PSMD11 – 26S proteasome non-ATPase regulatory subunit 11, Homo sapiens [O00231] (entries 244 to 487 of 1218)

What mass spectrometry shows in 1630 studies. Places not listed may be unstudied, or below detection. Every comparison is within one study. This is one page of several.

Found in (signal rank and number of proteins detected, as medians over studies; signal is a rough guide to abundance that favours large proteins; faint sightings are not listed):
- cartilage chondrocytes	#330 of 3100 (1 study)
- OCI-AML2 cells	#430 of 5200 (2 studies, 380 to 490)
- SW1710 cells	#300 of 2500 (1 study)
- HEK293 cells	#430 of 5300 (54 studies, middle half 350 to 610)
- hepatocyte spheroids	#340 of 3200 (3 studies, 280 to 810)
- ChiPS4 cells	#370 of 3900 (1 study)
- SW1990 cells	#500 of 7000 (1 study)
- lymphoblastoid cells	#360 of 3600 (2 studies, 350 to 370)
- MDA-MB-415 cells	#380 of 4000 (1 study)
- A549 cells (Homo sapiens with Severe acute respiratory syndrome coronavirus 2)	#380 of 4100 (4 studies, 220 to 470)
- cerebral organoids	#440 of 5400 (9 studies, middle half 340 to 600)
- HMy2.C1R cells	#530 of 7700 (1 study)
- SCC13 cells	#400 of 4400 (1 study)
- pluripotent stem cell-derived neurons	#390 of 4100 (1 study)
- MM.1S cells	#460 of 5600 (8 studies, middle half 450 to 490)
- 2-cell embryo	#480 of 6100 (1 study)
- A549-hACE2 cells (Homo sapiens with Severe acute respiratory syndrome coronavirus 2)	#500 of 6700 (1 study)
- SK-N-BE(2) cells	#490 of 6600 (2 studies, 380 to 600)
- PL45 cells	#300 of 2500 (1 study)
- cortical plate	#310 of 2600 (1 study)
- CHLA-266 cells	#320 of 2700 (1 study)
- A549-hACE2 cells	#500 of 6700 (1 study)
- meibomian gland carcinoma cells	#380 of 3800 (1 study)
- 2102Ep cells	#350 of 3200 (1 study)
- bladder cancer cell lines	#430 of 4900 (1 study)
- HL-60 cells	#420 of 4600 (6 studies, 230 to 540)
- activated CD4+ T cells	#360 of 3400 (1 study)
- BE(2)-C cells	#450 of 5400 (2 studies, 100 to 800)
- NB4 cells	#430 of 4900 (2 studies, 420 to 440)
- valve interstitial cells	#540 of 7600 (1 study)
- JSQ-3 cells	#350 of 3300 (1 study)
- A431 cells	#480 of 6200 (4 studies, 280 to 600)
- HEK293T cells	#420 of 4700 (50 studies, middle half 330 to 630)
- Caco-2 cells	#420 of 4500 (7 studies, 270 to 620)
- MDA-MB-435 cells	#280 of 2000 (1 study)
- induced neurons	#470 of 5900 (5 studies, 330 to 630)
- OKF6/TERT1 cells	#400 of 4100 (1 study)
- memory T cells	#460 of 5500 (1 study)
- HepAD38 cells	#410 of 4400 (1 study)
- C1R cells	#300 of 2200 (1 study)
- KG-1a cells	#480 of 6000 (1 study)
- QBI-293 cells	#520 of 7000 (1 study)
- colon cancer cells	#490 of 6100 (1 study)
- iPSC-derived podocytes	#360 of 3400 (1 study)
- pericytes	#500 of 6500 (1 study)
- coronary artery endothelial cells	#390 of 3900 (4 studies, 270 to 530)
- KG-1 cells	#490 of 6000 (1 study)
- iPSC-derived cardioids	#420 of 4600 (1 study)
- SK-N-SH cells (Homo sapiens with Severe acute respiratory syndrome coronavirus 2)	#430 of 4600 (1 study)
- MRC-5 cells (Homo sapiens with Simian adenovirus Y25 with Severe acute respiratory syndrome coronavirus 2)	#490 of 5900 (1 study)
- SK-N-SH cells (Homo sapiens with Japanese encephalitis virus)	#360 of 3200 (1 study)
- CuFi-5 cells	#390 of 3700 (1 study)
- OE19 cells	#360 of 3200 (1 study)
- A2780 cells	#500 of 6100 (4 studies, 470 to 770)
- HPDE cells	#320 of 2500 (1 study)
- HaCaT cells (Homo sapiens with Human alphaherpesvirus 1)	#480 of 5800 (1 study)
- HFFF2 cells	#520 of 6700 (1 study)
- HK-2 cells	#440 of 4600 (2 studies, 210 to 660)
- NCI-H838 cells	#360 of 3100 (1 study)
- RS4;11 cells	#490 of 5800 (1 study)
- aortic smooth muscle cells	#470 of 5300 (1 study)
- ACHN cells	#380 of 3400 (1 study)
- bronchial epithelial cells	#400 of 3700 (3 studies, 390 to 600)
- NB1 cells	#590 of 8300 (2 studies, 500 to 690)
- brainstem organoids	#360 of 3000 (1 study)
- WPMY-1 cells	#360 of 3100 (1 study)
- LP-1 cells	#590 of 8100 (1 study)
- THP-1 cells (Homo sapiens with Mycobacterium marinum)	#360 of 3100 (1 study)
- mesenchymal stem cells	#460 of 4800 (4 studies, 420 to 640)
- patient-derived tumoroids	#540 of 6600 (1 study)
- iPSC-derived neurons	#540 of 6800 (6 studies, 160 to 750)
- peripheral blood leukocytes	#420 of 4100 (1 study)
- Merkel cell carcinoma xenograft tumor (Homo sapiens with Mus musculus)	#680 of 11000 (1 study)
- SNU-C5 cells	#590 of 8000 (1 study)
- OPM-2 cells	#600 of 8100 (1 study)
- HAP1 cells	#550 of 7000 (12 studies, middle half 450 to 660)
- hTERT RPE-1 cells	#560 of 7100 (3 studies, 410 to 600)
- medulloblastoma tumor	#600 of 8300 (1 study)
- monocyte-derived dendritic cells	#310 of 2100 (1 study)
- synovial fibroblasts	#510 of 6000 (1 study)
- renal proximal tubular epithelial cells (Homo sapiens with BK polyomavirus)	#580 of 7500 (1 study)
- renal proximal tubular epithelial cells	#580 of 7500 (1 study)
- MDA-MB-231 cells	#430 of 4100 (40 studies, middle half 310 to 570)
- BT-549 cells	#510 of 5900 (4 studies, 190 to 1100)
- limbal epithelial stem cells	#430 of 4100 (1 study)
- BT-474 cells	#510 of 5800 (4 studies, 320 to 670)
- imBMEP-A cells	#400 of 3500 (1 study)
- PLB-985 cells	#520 of 5900 (1 study)
- gastric cancer cell lines	#580 of 7500 (1 study)
- RD cells	#590 of 7700 (2 studies, 490 to 700)
- teratoma	#400 of 3400 (1 study)
- MIA PaCa-2 cells	#480 of 5100 (13 studies, middle half 380 to 550)
- VCaP cells	#540 of 6300 (2 studies, 330 to 740)
- Patu-T cells	#360 of 2800 (1 study)
- blastocyst	#520 of 5800 (1 study)
- SK-N-SH cells	#390 of 3300 (1 study)
- LNCaP-abl cells	#300 of 1900 (1 study)
- NCI-H1650 cells	#400 of 3300 (1 study)
- dermal microvascular endothelial cells	#570 of 6700 (2 studies, 540 to 600)
- Hs 578T cells	#520 of 5600 (2 studies, 200 to 840)
- internal thoracic artery endothelial cells	#380 of 3000 (1 study)
- H441 cells	#610 of 7600 (3 studies, 290 to 650)
- ME-1 cells	#530 of 5800 (1 study)
- LNCaP cells	#490 of 5000 (8 studies, middle half 310 to 600)
- SW620 cells	#500 of 5000 (6 studies, 320 to 610)
- naive T cells	#510 of 5400 (1 study)
- AC16 cells (Homo sapiens with Severe acute respiratory syndrome coronavirus 2)	#460 of 4400 (1 study)
- UPMM3 cells	#400 of 3200 (1 study)
- melanoma	#600 of 7300 (3 studies, 510 to 730)
- HepG2 cells	#540 of 5800 (21 studies, middle half 420 to 660)
- LUHMES cells	#480 of 4700 (2 studies, 480 to 490)
- telencephalic organoids	#540 of 5900 (1 study)
- THP-1 cells	#470 of 4400 (20 studies, middle half 380 to 700)
- MV4-11 cells	#560 of 6300 (6 studies, 360 to 690)
- iPSC-derived midbrain progenitor cells	#580 of 6700 (1 study)
- PeTa cells	#430 of 3700 (1 study)
- pancreatic neuroendocrine neoplasm	#590 of 7000 (1 study)
- BT40 cells	#480 of 4600 (1 study)
- HPAC cells	#350 of 2400 (3 studies, 230 to 550)
- iPSC-derived astrocytes	#590 of 6800 (4 studies, 82 to 950)
- hematopoietic stem cells	#420 of 3500 (1 study)
- induced regulatory T cells	#420 of 3500 (1 study)
- HSMM-C3 cells	#460 of 4100 (1 study)
- UPMM2 cells	#390 of 3000 (1 study)
- N/TERT-1 keratinocytes	#590 of 6900 (1 study)
- HMEC-1 cells	#410 of 3300 (1 study)
- 92-1 cells	#390 of 2900 (1 study)
- BxPC-3 cells	#420 of 3300 (3 studies, 400 to 420)
- LM3 cells	#520 of 5300 (1 study)
- leukemic stem/progenitor cells	#640 of 7800 (1 study)
- MD55A3 cells	#630 of 7700 (1 study)
- SCaBER cells	#530 of 5400 (1 study)
- medulloblastoma	#630 of 7700 (2 studies, 590 to 680)
- KBM-7 cells	#630 of 7500 (1 study)
- Huh7 xenograft tumor (Homo sapiens with Mus musculus)	#480 of 4400 (1 study)
- DKFZ-BT66 cells	#550 of 5700 (1 study)
- stem cell-derived cardiomyocyte aggregates	#460 of 4000 (1 study)
- A549 cells (Homo sapiens with Human adenovirus C serotype 5)	#550 of 5600 (1 study)
- MelJuSo cells	#520 of 5000 (2 studies, 290 to 750)
- articular chondrocytes	#620 of 7200 (1 study)
- SK-MEL-239 cells	#500 of 4700 (1 study)
- dermal fibroblasts	#540 of 5300 (10 studies, middle half 400 to 720)
- C-33 A cells	#270 of 1400 (1 study)
- vertebra bone marrow	#540 of 5400 (1 study)
- mobilized peripheral blood CD34+ cells	#670 of 8300 (1 study)
- endothelial colony forming cells	#680 of 8300 (1 study)
- neuroepithelial stem cells	#420 of 3200 (1 study)
- umbilical vein endothelial cells	#480 of 4100 (6 studies, 320 to 590)
- colon organoids	#430 of 3300 (3 studies, 180 to 580)
- MOLT-4 cells	#560 of 5600 (2 studies, 220 to 900)
- THP-1 macrophages	#520 of 4800 (9 studies, middle half 410 to 630)
- granulosa cells	#470 of 4000 (4 studies, 250 to 730)
- OCI-AML3 cells	#490 of 4300 (3 studies, 460 to 660)
- C-28/I2 cells	#460 of 3800 (1 study)
- prostate tumor xenograft	#290 of 1500 (1 study)
- neural progenitor cells	#570 of 5700 (5 studies, 420 to 710)
- HFF-1 cells	#520 of 4700 (4 studies, 330 to 700)
- DU145 cells	#600 of 6200 (2 studies, 490 to 700)
- H1792 cells	#410 of 2900 (1 study)
- KARPAS-45 cells	#440 of 3400 (1 study)
- T24 cells	#500 of 4400 (4 studies, 230 to 1100)
- OMM2.5 cells	#440 of 3400 (1 study)
- KM12L4a cells	#580 of 5600 (1 study)
- 1BR3-hTERT cells	#660 of 7400 (1 study)
- Ishikawa cells	#560 of 5400 (2 studies, 500 to 620)
- MDA-MB-436 cells	#310 of 1600 (1 study)
- glioblastoma tumor	#430 of 3100 (1 study)
- Huh1 cells	#590 of 5900 (2 studies, 430 to 750)
- A549-ACE2 cells (Homo sapiens with Severe acute respiratory syndrome coronavirus 2)	#580 of 5700 (3 studies, 360 to 660)
- HepaRG cells	#360 of 2200 (3 studies, 290 to 690)
- LN-229 cells	#340 of 2000 (2 studies, 330 to 360)
- glioblastoma cells	#470 of 3600 (7 studies, 300 to 740)
- endothelial cells	#400 of 2700 (2 studies, 400 to 410)
- A549-ACE2 cells	#590 of 5700 (3 studies, 370 to 640)
- fibroblasts (Homo sapiens with Human betaherpesvirus 5)	#650 of 6900 (1 study)
- ovarian tumor	#680 of 7300 (3 studies, 640 to 1200)
- KM12SM cells	#650 of 6700 (1 study)
- iris	#420 of 2800 (1 study)
- TEX cells	#650 of 6800 (1 study)
- ARPE-19 cells	#650 of 6600 (2 studies, 480 to 820)
- KMS-34 cells	#540 of 4700 (1 study)
- liver spheroids	#490 of 3700 (2 studies, 390 to 580)
- aortic endothelial cells	#630 of 6100 (2 studies, 380 to 870)
- intestinal organoids	#280 of 1200 (2 studies, 200 to 350)
- bone marrow plasma cells	#560 of 4900 (2 studies, 430 to 690)
- thymus	#440 of 3100 (1 study)
- MOLM-13 cells	#560 of 4800 (4 studies, 420 to 690)
- CCRF-CEM cells	#480 of 3600 (1 study)
- WM-266-4 cells	#400 of 2500 (1 study)
- LOUCY cells	#490 of 3600 (1 study)
- red blood cells	#210 of 650 (6 studies, 130 to 290)
- patient-derived glioblastoma cells	#520 of 4100 (1 study)
- KGN cells	#520 of 4100 (3 studies, 350 to 860)
- differentiated neurons	#460 of 3200 (1 study)
- MCF-7 cells	#520 of 4200 (37 studies, middle half 380 to 640)
- PC-3 and PC-3M cells	#420 of 2600 (1 study)
- hepatic stellate cells	#650 of 6400 (1 study)
- choroid plexus organoids	#650 of 6300 (1 study)
- AC16 cells	#660 of 6500 (2 studies, 520 to 800)
- pancreatic tumor	#590 of 5100 (4 studies, 200 to 720)
- PEER cells	#480 of 3400 (1 study)
- NCI-H292 cells	#370 of 2000 (1 study)
- iPSC-derived cardiomyocyte differentiation culture	#540 of 4400 (1 study)
- pericytes (Homo sapiens with Human immunodeficiency virus 1 with Severe acute respiratory syndrome coronavirus 2)	#670 of 6500 (1 study)
- microglia	#700 of 7200 (1 study)
- mature monocyte-derived dendritic cells	#510 of 3800 (1 study)
- HCC38 cells	#260 of 960 (1 study)
- neural stem cells	#760 of 8400 (2 studies, 750 to 770)
- bone marrow stromal cells	#440 of 2800 (2 studies, 290 to 590)
- Purkinje cells	#480 of 3400 (1 study)
- BEAS-2B cells	#600 of 5100 (2 studies, 470 to 720)
- A549-ACE2 cells (Homo sapiens with Severe acute respiratory syndrome-related coronavirus)	#630 of 5700 (1 study)
- LPS141 cells	#680 of 6600 (1 study)
- SUP-T1 cells	#430 of 2700 (2 studies, 420 to 440)
- H1975 cells	#460 of 3000 (1 study)
- colorectal cancer organoids	#570 of 4600 (4 studies, 230 to 1000)
- monocytes (Homo sapiens with Zika virus)	#440 of 2800 (1 study)
- HPAF-II cells	#520 of 3800 (2 studies, 480 to 550)
- WI-38 cells	#420 of 2500 (1 study)
- HLE-B3 cells	#570 of 4600 (1 study)
- RPTEC/TERT1 cells	#480 of 3300 (2 studies, 410 to 560)
- BeWo b30 cells	#530 of 4000 (1 study)
- iPSC-derived cardiomyocytes	#570 of 4600 (8 studies, middle half 480 to 770)
- fibroblasts	#640 of 5700 (6 studies, 400 to 700)
- CD4+ T cells	#610 of 5200 (4 studies, 340 to 2000)
- lung microvascular endothelial cells	#570 of 4600 (1 study)
- glioblastoma stem cells	#460 of 2900 (2 studies, 240 to 670)
- SiHa cells	#320 of 1400 (1 study)
- H226 cells	#470 of 3100 (1 study)
- podocytes	#440 of 2700 (2 studies, 400 to 470)
- skin fibroblasts	#530 of 3900 (8 studies, middle half 420 to 650)
- OVCAR-3 cells	#720 of 7300 (3 studies, 600 to 1400)
- LS174T cells	#580 of 4700 (2 studies, 300 to 860)
- cortical neurons	#390 of 2200 (1 study)
- liver microtissues	#310 of 1300 (1 study)
- ovarian carcinoma	#570 of 4400 (1 study)
- pericytes (Homo sapiens with Severe acute respiratory syndrome coronavirus 2)	#690 of 6500 (1 study)
- keratinocytes	#550 of 4100 (6 studies, 320 to 700)
- HEK293 Flp-In cells	#790 of 8400 (1 study)
- interventricular septum	#630 of 5400 (1 study)
- MCF10A cells	#580 of 4500 (10 studies, middle half 370 to 820)
- embryo	#300 of 1200 (1 study)
- double-positive cells	#650 of 5800 (1 study)
- KM12C cells	#710 of 6800 (1 study)